## PE 43:4

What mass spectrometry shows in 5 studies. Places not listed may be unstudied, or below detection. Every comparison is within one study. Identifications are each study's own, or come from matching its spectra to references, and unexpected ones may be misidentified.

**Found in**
  kidney (Mus musculus) | 2 studies
  Huh7 cells (Homo sapiens) | 1 study
  blood plasma (Mus musculus) | 1 study
  retina (Mus musculus) | 1 study
  sciatic nerve (Mus musculus) | 1 study
  distal colon (Rattus norvegicus) | 1 study
  colon (Rattus norvegicus) | 1 study
  intestinal neoplasm (Rattus norvegicus) | 1 study